Oryctolagus cuniculus Acyl-CoA synthetase medium chain family member 5 (ACSM5) [G1SPY9]

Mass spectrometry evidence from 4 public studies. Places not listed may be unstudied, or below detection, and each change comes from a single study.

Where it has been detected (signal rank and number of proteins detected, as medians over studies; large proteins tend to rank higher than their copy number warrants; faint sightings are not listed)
• liver (Oryctolagus cuniculus with Rabbit haemorrhagic disease virus)  rank 150 of 1200 (1 study)
• heart left ventricle  rank 500 of 4300 (1 study)
• liver  rank 420 of 800 (3 studies, 130 to 420)